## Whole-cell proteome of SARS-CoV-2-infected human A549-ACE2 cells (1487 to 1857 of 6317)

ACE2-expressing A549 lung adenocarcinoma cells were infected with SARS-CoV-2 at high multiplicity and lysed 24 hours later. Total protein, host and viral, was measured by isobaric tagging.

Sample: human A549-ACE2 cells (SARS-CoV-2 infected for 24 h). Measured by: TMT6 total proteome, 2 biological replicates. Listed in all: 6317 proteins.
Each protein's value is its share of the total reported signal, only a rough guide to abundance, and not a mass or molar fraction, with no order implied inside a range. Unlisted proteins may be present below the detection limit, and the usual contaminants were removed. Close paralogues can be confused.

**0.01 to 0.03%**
  9b, ORF9b protein [P0DTD2] from Severe acute respiratory syndrome coronavirus 2
  A0A087X0W7, Acyl-coenzyme A thioesterase 2, mitochondrial
  ABCB7, ATP-binding cassette sub-family B member 7, mitochondrial [A0A087WW65]
  ABCD3, ATP-binding cassette sub-family D member 3 [A0A3B3ITW3]
  ABCF3, ATP-binding cassette sub-family F member 3 [Q9NUQ8]
  ACAD9, Complex I assembly factor ACAD9, mitochondrial [Q9H845]
  ACBD5, Acyl-CoA-binding domain-containing protein 5 [A0A7I2V2Y9]
  ACSF3, Malonate--CoA ligase ACSF3, mitochondrial [Q4G176]
  ACTR1A, Alpha-centractin [P61163]
  ADAM10, Disintegrin and metalloproteinase domain-containing protein 10 [O14672]
  ADD2, Beta-adducin [P35612]
  ADI1, Acireductone dioxygenase [Q9BV57]
  AGK, Acylglycerol kinase, mitochondrial [Q53H12]
  AGL, Glycogen debranching enzyme [P35573]
  AIFM2, Ferroptosis suppressor protein 1 [Q9BRQ8]
  AIP, AH receptor-interacting protein [O00170]
  AK1, Adenylate kinase isoenzyme 1 [P00568]
  AKR1C1, Aldo-keto reductase family 1 member C1 [Q04828]
  AKT2, RAC-beta serine/threonine-protein kinase [P31751]
  ALDH4A1, Delta-1-pyrroline-5-carboxylate dehydrogenase, mitochondrial [P30038]
  ANAPC7, Anaphase-promoting complex subunit 7 [Q9UJX3]
  ANXA13, Annexin A13 [P27216]
  APOL2, Apolipoprotein L2 [J3KQL8]
  ARHGAP5, Rho GTPase-activating protein 5 [Q13017]
  ARHGEF7, Rho guanine nucleotide exchange factor 7 [Q14155]
  ARID1A, AT-rich interactive domain-containing protein 1A [O14497]
  ARMT1, Damage-control phosphatase ARMT1 [Q9H993]
  ATL2, Atlastin-2 [Q8NHH9]
  ATP1B3, Sodium/potassium-transporting ATPase subunit beta-3 [P54709]
  ATP5PD, ATP synthase peripheral stalk subunit d, mitochondrial [O75947]
  AUP1, Lipid droplet-regulating VLDL assembly factor AUP1 [Q9Y679]
  BAG3, BAG family molecular chaperone regulator 3 [O95817]
  BAG6, BCL2-associated athanogene 6 [A0A024RCR6]
  BAX, Apoptosis regulator BAX [Q07812]
  BCAT2, Branched-chain-amino-acid aminotransferase, mitochondrial [O15382]
  BRD3, Bromodomain-containing protein 3 [Q15059]
  C9orf78, Splicing factor C9orf78 [Q9NZ63]
  CAPNS1, Calcium-activated neutral proteinase small subunit [A0A0C4DGQ5]
  CARMIL1, F-actin-uncapping protein LRRC16A [Q5VZK9]
  CCDC86, Coiled-coil domain-containing protein 86 [Q9H6F5]
  CCDC9, Coiled-coil domain-containing protein 9 [A0A2R8Y4Z8]
  CCNT1, Cyclin-T1 [O60563]
  CD2BP2, CD2 antigen cytoplasmic tail-binding protein 2 [O95400]
  CD63, CD63 antigen [F8VV56]
  CDK5RAP3, CDK5 regulatory subunit-associated protein 3 [Q96JB5]
  CDKN2AIP, CDKN2A-interacting protein [Q9NXV6]
  CETN2, Centrin-2 [P41208]
  CHMP4B, Charged multivesicular body protein 4b [Q9H444]
  CHMP5, Charged multivesicular body protein 5 [Q9NZZ3]
  CHMP7, Charged multivesicular body protein 7 [Q8WUX9]
  CIRBP, Cold-inducible RNA-binding protein [Q14011]
  CKAP2, Cytoskeleton-associated protein 2 [Q8WWK9]
  CLCC1, Chloride channel CLIC-like protein 1 [A0A6Q8PEZ7]
  CLIC4, Chloride intracellular channel protein 4 [Q9Y696]
  CMAS, N-acylneuraminate cytidylyltransferase [Q8NFW8]
  CMPK1, UMP-CMP kinase [P30085]
  CNN3, Calponin-3 [Q15417]
  CNOT2, CCR4-NOT transcription complex subunit 2 [F8VUB4]
  COASY, Bifunctional coenzyme A synthase [Q13057]
  COPE, Coatomer subunit epsilon [M0QXB4]
  COPS5, COP9 signalosome complex subunit 5 [Q92905]
  CORO1B, Coronin-1B [Q9BR76]
  CPLX2, Complexin-2 [Q6PUV4]
  CPOX, Oxygen-dependent coproporphyrinogen-III oxidase, mitochondrial [P36551]
  CPSF2, Cleavage and polyadenylation specificity factor subunit 2 [Q9P2I0]
  CSTF1, Cleavage stimulation factor subunit 1 [Q05048]
  CWF19L1, CWF19-like protein 1 [Q69YN2]
  DCBLD2, Discoidin, CUB and LCCL domain-containing protein 2 [Q96PD2]
  DECR2, Peroxisomal 2,4-dienoyl-CoA reductase [(3E)-enoyl-CoA-producing] [Q4VXZ8]
  DENND4C, DENN domain-containing protein 4C [Q5VZ89]
  DFFA, DNA fragmentation factor subunit alpha [K7ERT1]
  DHX37, Probable ATP-dependent RNA helicase DHX37 [Q8IY37]
  DIP2B, Disco-interacting protein 2 homolog B [Q9P265]
  DIS3L2, DIS3-like exonuclease 2 [Q8IYB7]
  DNAJB4, DnaJ homolog subfamily B member 4 [Q9UDY4]
  DNAJC1, DnaJ homolog subfamily C member 1 [Q96KC8]
  DNAJC13, DnaJ homolog subfamily C member 13 [O75165]
  DOCK1, Dedicator of cytokinesis protein 1 [A0A096LNH6]
  DPM1, Dolichol-phosphate mannosyltransferase subunit 1 [O60762]
  DPP9, Dipeptidyl peptidase 9 [Q86TI2]
  DUS4L-BCAP29, DUS4L-BCAP29 readthrough [A0A669KAY5]
  DUT, Deoxyuridine 5'-triphosphate nucleotidohydrolase, mitochondrial [P33316]
  ECE1, Endothelin-converting enzyme 1 [A0A3B3ISF9]
  ECI2, Enoyl-CoA delta isomerase 2, mitochondrial [A0A0C4DGA2]
  EGLN1, Egl nine homolog 1 [Q9GZT9]
  EIF2B1, Translation initiation factor eIF2B subunit alpha [Q14232]
  EIF3K, Eukaryotic translation initiation factor 3 subunit K [K7ERF1]
  EIF4E2, Eukaryotic translation initiation factor 4E type 2 [O60573]
  EIF4G3, Eukaryotic translation initiation factor 4 gamma 3 [A0A0U1RQK7]
  EIF6, Eukaryotic translation initiation factor 6 [P56537]
  ELAC2, Zinc phosphodiesterase ELAC protein 2 [Q9BQ52]
  ELMO2, Engulfment and cell motility protein 2 [Q5JVZ5]
  ELOB, Elongin-B [B8ZZU8]
  ELP1, Elongator complex protein 1 [A0A6Q8PEX6]
  EMD, Emerin [P50402]
  EMG1, Ribosomal RNA small subunit methyltransferase NEP1 [Q92979]
  ENO2, Gamma-enolase [P09104]
  EPN1, Epsin-1 [Q9Y6I3]
  EPS15, Epidermal growth factor receptor substrate 15 [P42566]
  ERAL1, GTPase Era, mitochondrial [O75616]
  ERLIN2, Erlin-2 [E5RHW4]
  EXOC1, Exocyst complex component 1 [Q9NV70]
  EXOC8, Exocyst complex component 8 [Q8IYI6]
  EXOSC9, Exosome complex component RRP45 [D6RIY6]
  F8W031, DUF3456 domain-containing protein
  FAF1, FAS-associated factor 1 [Q9UNN5]
  FAM3C, Protein FAM3C [Q92520]
  FANCI, Fanconi anemia group I protein [A0A6Q8PH09]
  FDXR, NADPH:adrenodoxin oxidoreductase, mitochondrial [J3QQX3]
  FHOD1, FH1/FH2 domain-containing protein 1 [Q9Y613]
  FKBP5, Peptidyl-prolyl cis-trans isomerase FKBP5 [Q13451]
  FN3KRP, Ketosamine-3-kinase [Q9HA64]
  FNBP1L, Formin-binding protein 1-like [Q5T0N5]
  FOCAD, Focadhesin [Q5VW36]
  FUS, RNA-binding protein FUS [H3BPE7]
  FYCO1, FYVE and coiled-coil domain-containing protein 1 [Q9BQS8]
  GAPVD1, GTPase-activating protein and VPS9 domain-containing protein 1 [Q14C86]
  GATAD2A, Transcriptional repressor p66-alpha [Q86YP4]
  GBA, Glucosylceramidase [A0A0G2JLB3]
  GBE1, 1,4-alpha-glucan branching enzyme [E9PGM4]
  GEMIN4, Gem-associated protein 4 [I3L2C7]
  GIT1, ARF GTPase-activating protein GIT1 [A0A0C4DGN6]
  GMDS, GDP-mannose 4,6 dehydratase [O60547]
  GMFB, Glia maturation factor beta [P60983]
  GNAS, Guanine nucleotide-binding protein G(s) subunit alpha isoforms short [A0A0A0MR13]
  GNE, Bifunctional UDP-N-acetylglucosamine 2-epimerase/N-acetylmannosamine kinase [A0A7I2SU25]
  GNPAT, Dihydroxyacetone phosphate acyltransferase [O15228]
  GOLGA1, Golgin subfamily A member 1 [Q92805]
  GOLIM4, Golgi integral membrane protein 4 [O00461]
  GOPC, Golgi-associated PDZ and coiled-coil motif-containing protein [Q9HD26]
  GPAT3, Glycerol-3-phosphate acyltransferase 3 [Q53EU6]
  GPATCH1, G patch domain-containing protein 1 [Q9BRR8]
  GPATCH4, G patch domain-containing protein 4 [Q5T3I0]
  GPHN, Gephyrin [Q9NQX3]
  GRWD1, Glutamate-rich WD repeat-containing protein 1 [Q9BQ67]
  GSDME, Gasdermin-E [H7C147]
  GTF2E2, Transcription initiation factor IIE subunit beta [P29084]
  H1-0, Histone H1.0 [P07305]
  H1-2, Histone H1.2 [P16403]
  HARS2, Histidine--tRNA ligase [A0A2R8Y3N3]
  HAT1, Histone acetyltransferase type B catalytic subunit [O14929]
  HAUS6, HAUS augmin-like complex subunit 6 [Q7Z4H7]
  HERC4, Probable E3 ubiquitin-protein ligase HERC4 [Q5GLZ8]
  HGD, Homogentisate 1,2-dioxygenase [Q93099]
  HMGB2, High mobility group protein B2 [P26583]
  HNRNPA0, Heterogeneous nuclear ribonucleoprotein A0 [Q13151]
  HNRNPLL, Heterogeneous nuclear ribonucleoprotein L-like [B7WPG3]
  IGBP1, Immunoglobulin-binding protein 1 [P78318]
  IMPDH1, Inosine-5'-monophosphate dehydrogenase [A0A3B3IRL5]
  INTS4, Integrator complex subunit 4 [Q96HW7]
  IST1, IST1 homolog [P53990]
  ITGA1, Integrin alpha-1 [P56199]
  ITGB5, Integrin beta-5 [P18084]
  IWS1, Protein IWS1 homolog [Q96ST2]
  KDM1A, Lysine-specific histone demethylase 1A [O60341]
  KIF13B, Kinesin-like protein KIF13B [Q9NQT8]
  KRI1, Protein KRI1 homolog [A0A494C108]
  KRR1, KRR1 small subunit processome component homolog [Q13601]
  LAMC1, Laminin subunit gamma-1 [P11047]
  LARP4B, La-related protein 4B [Q92615]
  LARS2, Leucine--tRNA ligase, mitochondrial [Q15031]
  LCMT1, Leucine carboxyl methyltransferase 1 [Q9UIC8]
  LEO1, RNA polymerase-associated protein LEO1 [Q8WVC0]
  LIG1, DNA ligase 1 [P18858]
  LIMS1, LIM and senescent cell antigen-like-containing domain protein 1 [P48059]
  LMCD1, LIM and cysteine-rich domains protein 1 [Q9NZU5]
  LSM14A, Protein LSM14 homolog A [Q8ND56]
  LSM6, U6 snRNA-associated Sm-like protein LSm6 [P62312]
  LYAR, Cell growth-regulating nucleolar protein [Q9NX58]
  M6PR, Cation-dependent mannose-6-phosphate receptor [P20645]
  MAGT1, Dolichyl-diphosphooligosaccharide--protein glycosyltransferase subunit MAGT1 [A0A087WU53]
  MAIP1, m-AAA protease-interacting protein 1, mitochondrial [Q8WWC4]
  MAP7D1, MAP7 domain-containing protein 1 [Q3KQU3]
  MAPK1, Mitogen-activated protein kinase 1 [P28482]
  MAT2B, Methionine adenosyltransferase 2 subunit beta [Q9NZL9]
  MCU, Calcium uniporter protein, mitochondrial [Q8NE86]
  MED1, Mediator of RNA polymerase II transcription subunit 1 [Q15648]
  MEMO1, Protein MEMO1 [Q9Y316]
  MOGS, Mannosyl-oligosaccharide glucosidase [Q13724]
  MPHOSPH6, M-phase phosphoprotein 6 [H3BNT4]
  MRPL21, Large ribosomal subunit protein bL21m [Q7Z2W9]
  MRPL44, Large ribosomal subunit protein mL44 [Q9H9J2]
  MRPS23, Small ribosomal subunit protein mS23 [Q9Y3D9]
  MRPS26, Small ribosomal subunit protein mS26 [Q9BYN8]
  MRRF, Ribosome-recycling factor, mitochondrial [Q96E11]
  MSH3, DNA mismatch repair protein Msh3 [A0A590UJN8]
  MTA2, Metastasis-associated protein MTA2 [O94776]
  MTHFS, 5-formyltetrahydrofolate cyclo-ligase [P49914]
  MTIF2, Translation initiation factor IF-2, mitochondrial [P46199]
  MTOR, Serine/threonine-protein kinase mTOR [P42345]
  MUC5B, Mucin-5B [Q9HC84]
  MYG1, MYG1 exonuclease [Q9HB07]
  NAA50, N-alpha-acetyltransferase 50 [E7EQ69]
  NAPA, Alpha-soluble NSF attachment protein [P54920]
  NBAS, NBAS subunit of NRZ tethering complex [A2RRP1]
  NCBP3, Nuclear cap-binding protein subunit 3 [Q53F19]
  NCEH1, Neutral cholesterol ester hydrolase 1 [A0A0A0MTJ9]
  NCOA5, Nuclear receptor coactivator 5 [Q9HCD5]
  NDUFA12, NADH dehydrogenase [ubiquinone] 1 alpha subcomplex subunit 12 [Q9UI09]
  NDUFS7, Complex I-20kD [F5GXJ1]
  NEDD1, Protein NEDD1 [Q8NHV4]
  NEDD4, E3 ubiquitin-protein ligase NEDD4 [P46934]
  NEDD8, Ubiquitin-like protein NEDD8 [Q15843]
  NHLRC2, NHL repeat-containing protein 2 [Q8NBF2]
  NNT, Proton-translocating NAD(P)(+) transhydrogenase [A0A590UK15]
  NOC3L, Nucleolar complex protein 3 homolog [Q8WTT2]
  NUDT9, ADP-ribose pyrophosphatase, mitochondrial [Q9BW91]
  NUP188, Nucleoporin NUP188 [Q5SRE5]
  OAS3, 2'-5'-oligoadenylate synthase 3 [Q9Y6K5]
  OAT, Ornithine aminotransferase, mitochondrial [P04181]
  OSBPL3, Oxysterol-binding protein-related protein 3 [Q9H4L5]
  OXA1L, Mitochondrial inner membrane protein OXA1L [Q15070]
  P4HA2, Prolyl 4-hydroxylase subunit alpha-2 [O15460]
  PAK2, Serine/threonine-protein kinase PAK 2 [Q13177]
  PALM2AKAP2, PALM2-AKAP2 fusion protein [Q9Y2D5]
  PFN2, Profilin [C9J0J7]
  PGM3, Phosphoacetylglucosamine mutase [H0Y987]
  PGP, Glycerol-3-phosphate phosphatase [A6NDG6]
  PGRMC2, Membrane-associated progesterone receptor component 2 [O15173]
  PHF3, PHD finger protein 3 [Q92576]
  PHKA1, Phosphorylase b kinase regulatory subunit [A6NMN0]
  PICALM, Phosphatidylinositol-binding clathrin assembly protein [Q13492]
  PIGT, GPI transamidase component PIG-T [A0A1W2PNP0]
  PKN2, Serine/threonine-protein kinase N2 [Q16513]
  PLOD3, Multifunctional procollagen lysine hydroxylase and glycosyltransferase LH3 [O60568]
  PLRG1, Pleiotropic regulator 1 [O43660]
  PNO1, RNA-binding protein PNO1 [Q9NRX1]
  POLDIP2, Polymerase delta-interacting protein 2 [B4DEM9]
  POLR2E, DNA-directed RNA polymerases I, II, and III subunit RPABC1 [P19388]
  PPAN-P2RY11, Protein PPAN-P2RY11 [A0A0A6YYI3]
  PPAT, Amidophosphoribosyltransferase [Q06203]
  PPIF, Peptidyl-prolyl cis-trans isomerase F, mitochondrial [P30405]
  PPP1CB, Serine/threonine-protein phosphatase PP1-beta catalytic subunit [P62140]
  PPP1R12C, Protein phosphatase 1 regulatory subunit 12C [Q9BZL4]
  PPP3CA, Protein phosphatase 3 catalytic subunit alpha [Q08209]
  PPP4R1, Serine/threonine-protein phosphatase 4 regulatory subunit 1 [Q8TF05]
  PRDX4, Peroxiredoxin-4 [Q13162]
  PRIM1, DNA primase [A0A5F9ZHB6]
  PRKACA, cAMP-dependent protein kinase catalytic subunit alpha [P17612]
  PRKAR2A, cAMP-dependent protein kinase type II-alpha regulatory subunit [P13861]
  PRPS2, Ribose-phosphate pyrophosphokinase 2 [P11908]
  PRRC2A, Protein PRRC2A [P48634]
  PSMB2, Proteasome subunit beta type-2 [P49721]
  PSMB7, Proteasome subunit beta type-7 [Q99436]
  PSMD14, 26S proteasome non-ATPase regulatory subunit 14 [O00487]
  PTGES3L-AARSD1, PTGES3L-AARSD1 readthrough [B3KSP9]
  PTPRJ, Receptor-type tyrosine-protein phosphatase eta [Q12913]
  PURA, Transcriptional activator protein Pur-alpha [Q00577]
  PWP1, Periodic tryptophan protein 1 homolog [Q13610]
  RAB13, Ras-related protein Rab-13 [P51153]
  RAB18, Ras-related protein Rab-18 [Q9NP72]
  RAB35, Ras-related protein Rab-35 [Q15286]
  RAB6A, Ras-related protein Rab-6A [P20340]
  RABGAP1, Rab GTPase-activating protein 1 [Q9Y3P9]
  RABL6, Rab-like protein 6 [Q3YEC7]
  RBBP4, Histone-binding protein RBBP4 [Q09028]
  RBM22, Pre-mRNA-splicing factor RBM22 [Q9NW64]
  RBM26, RNA-binding protein 26 [A0A087X0H9]
  RBM3, RNA-binding protein 3 [P98179]
  RBM6, RNA-binding protein 6 [P78332]
  RFC1, Replication factor C subunit 1 [P35251]
  RFC5, Replication factor C subunit 5 [F5H5S0]
  RHPN2, Rhophilin-2 [Q8IUC4]
  RPL19, 60S ribosomal protein L19 [A0A7I2YQG2]
  RPL22, 60S ribosomal protein L22 [K7ERI7]
  RPL23, Large ribosomal subunit protein uL14 [P62829]
  RPL27A, Large ribosomal subunit protein uL15 [P46776]
  RPL31, Large ribosomal subunit protein eL31 [P62899]
  RPL36, Large ribosomal subunit protein eL36 [Q9Y3U8]
  RPRD2, Regulation of nuclear pre-mRNA domain-containing protein 2 [Q5VT52]
  RPS15A, Small ribosomal subunit protein uS8 [P62244]
  RPS26, Small ribosomal subunit protein eS26 [P62854]
  RPS5, 40S ribosomal protein S5 [M0R0F0]
  RPSA, 40S ribosomal protein SA [A0A0C4DG17]
  RRP8, Ribosomal RNA-processing protein 8 [O43159]
  SACM1L, Phosphatidylinositol-3-phosphatase SAC1 [A0A5F9ZHN7]
  SAMM50, Sorting and assembly machinery component 50 homolog [Q9Y512]
  SARS1, Serine--tRNA ligase, cytoplasmic [P49591]
  SBNO1, Protein strawberry notch homolog 1 [A3KN83]
  SCAMP1, Secretory carrier-associated membrane protein 1 [O15126]
  SCARB2, Lysosome membrane protein 2 [A0A1W2PRS1]
  SCD, Stearoyl-CoA desaturase [O00767]
  SCYL1, N-terminal kinase-like protein [E9PK59]
  SCYL2, SCY1-like protein 2 [A0A0U1RQQ9]
  SDCBP, Syndecan binding protein (Syntenin), isoform CRA_a [G5EA09]
  SEC23A, Protein transport protein SEC23 [F5H365]
  SEPTIN8, Septin [A6NFQ9]
  SERPINB9, Serpin B9 [P50453]
  SF3A2, Splicing factor 3A subunit 2 [Q15428]
  SF3B6, Splicing factor 3B subunit 6 [Q9Y3B4]
  SHANK2, SH3 and multiple ankyrin repeat domains protein 2 [Q9UPX8]
  SHMT1, Serine hydroxymethyltransferase, cytosolic [P34896]
  SLC27A2, Long-chain fatty acid transport protein 2 [O14975]
  SLC4A1AP, Kanadaptin [Q9BWU0]
  SLC4A2, Anion exchange protein 2 [P04920]
  SMARCC1, SWI/SNF complex subunit SMARCC1 [Q92922]
  SMARCE1, SWI/SNF-related matrix-associated actin-dependent regulator of chromatin subfamily E member 1 [B4DGM3]
  SMC5, Structural maintenance of chromosomes protein 5 [Q8IY18]
  SMC6, Structural maintenance of chromosomes protein 6 [Q96SB8]
  SMG1, Serine/threonine-protein kinase SMG1 [Q96Q15]
  SNRNP40, U5 small nuclear ribonucleoprotein 40 kDa protein [Q96DI7]
  SNRPB2, U2 small nuclear ribonucleoprotein B'' [P08579]
  SNU13, Ribonucloprotein [A0A3B3IUA2]
  SNX27, Sorting nexin-27 [Q96L92]
  SPTLC2, Serine palmitoyltransferase 2 [O15270]
  SRFBP1, Serum response factor-binding protein 1 [Q8NEF9]
  SRSF10, Serine/arginine-rich splicing factor 10 [O75494]
  SRSF2, Serine/arginine-rich splicing factor 2 [Q01130]
  STAG2, Cohesin subunit SA-2 [Q8N3U4]
  STAM2, Signal transducing adapter molecule 2 [O75886]
  STAU1, Double-stranded RNA-binding protein Staufen homolog 1 [O95793]
  STK10, Serine/threonine-protein kinase 10 [O94804]
  STXBP3, Syntaxin-binding protein 3 [O00186]
  SUGP1, SURP and G-patch domain-containing protein 1 [Q8IWZ8]
  TACO1, Translational activator of cytochrome c oxidase 1 [Q9BSH4]
  TAF15, TATA-binding protein-associated factor 2N [A0A075B7D9]
  TBC1D15, TBC1 domain family member 15 [Q8TC07]
  TBC1D5, TBC1 domain family member 5 [Q92609]
  TBC1D9B, TBC1 domain family member 9B [Q66K14]
  TBK1, Serine/threonine-protein kinase TBK1 [A0A7I2V646]
  TERF2, Telomeric repeat-binding factor 2 [Q15554]
  THOC5, THO complex subunit 5 [Q13769]
  THUMPD3, tRNA (guanine(6)-N(2))-methyltransferase THUMP3 [Q9BV44]
  TIAL1, Nucleolysin TIAR [Q01085]
  TIMM50, Mitochondrial import inner membrane translocase subunit TIM50 [Q3ZCQ8]
  TKFC, Triokinase/FMN cyclase [Q3LXA3]
  TM9SF4, Transmembrane 9 superfamily member [A0A0C4DFM1]
  TMED10, Transmembrane emp24 domain-containing protein 10 [P49755]
  TMED9, Transmembrane emp24 domain-containing protein 9 [Q9BVK6]
  TMEM214, Transmembrane protein 214 [Q6NUQ4]
  TMF1, TATA element modulatory factor [P82094]
  TMX3, Protein disulfide-isomerase TMX3 [Q96JJ7]
  TNFAIP2, Tumor necrosis factor alpha-induced protein 2 [Q03169]
  TOMM20, Mitochondrial import receptor subunit TOM20 homolog [Q15388]
  TP53I3, Quinone oxidoreductase PIG3 [Q53FA7]
  TPX2, Targeting protein for Xklp2 [Q9ULW0]
  TRA2A, Transformer-2 protein homolog alpha [Q13595]
  TRA2B, Transformer-2 protein homolog beta [P62995]
  TRIO, Triple functional domain protein [O75962]
  TRIR, Telomerase RNA component interacting RNase [Q9BQ61]
  TRMT10C, tRNA methyltransferase 10 homolog C [Q7L0Y3]
  TRMT5, tRNA (guanine(37)-N(1))-methyltransferase [Q32P41]
  TTC1, Tetratricopeptide repeat protein 1 [Q99614]
  TWF1, Twinfilin-1 [Q12792]
  TXN, Thioredoxin [P10599]
  TYMS, Thymidylate synthase [P04818]
  UBA3, NEDD8-activating enzyme E1 catalytic subunit [Q8TBC4]
  UBLCP1, Ubiquitin-like domain-containing CTD phosphatase 1 [Q8WVY7]
  UCK2, Uridine-cytidine kinase 2 [Q9BZX2]
  UFD1, Ubiquitin recognition factor in ER-associated degradation protein 1 [Q92890]
  UQCRB, Cytochrome b-c1 complex subunit 7 [P14927]
  VCPIP1, Deubiquitinating protein VCPIP1 [Q96JH7]
  VDAC3, Non-selective voltage-gated ion channel VDAC3 [Q9Y277]
  VPS33B, Vacuolar protein sorting-associated protein 33B [Q9H267]
  VPS36, Vacuolar protein-sorting-associated protein 36 [Q86VN1]
  VPS45, Vacuolar protein sorting-associated protein 45 [Q9NRW7]
  WASHC5, WASH complex subunit 5 [Q12768]
  WDR11, WD repeat-containing protein 11 [Q9BZH6]
  WDR36, WD repeat-containing protein 36 [Q8NI36]
  WDR70, WD repeat-containing protein 70 [Q9NW82]
  WTAP, Pre-mRNA-splicing regulator WTAP [Q15007]
  XPOT, Exportin-T [O43592]
  XRN1, 5'-3' exoribonuclease 1 [Q8IZH2]
  YARS2, Tyrosine--tRNA ligase, mitochondrial [Q9Y2Z4]
  YBX3, Y-box-binding protein 3 [P16989]
  ZC3H11A, Zinc finger CCCH domain-containing protein 11A [O75152]
  ZC3H4, Zinc finger CCCH domain-containing protein 4 [Q9UPT8]
  ZFYVE16, Zinc finger FYVE domain-containing protein 16 [Q7Z3T8]
  ZMYND8, MYND-type zinc finger-containing chromatin reader ZMYND8 [Q9ULU4]
  ZNF281, Zinc finger protein 281 [Q9Y2X9]
  ZZEF1, Zinc finger ZZ-type and EF-hand domain-containing protein 1 [O43149]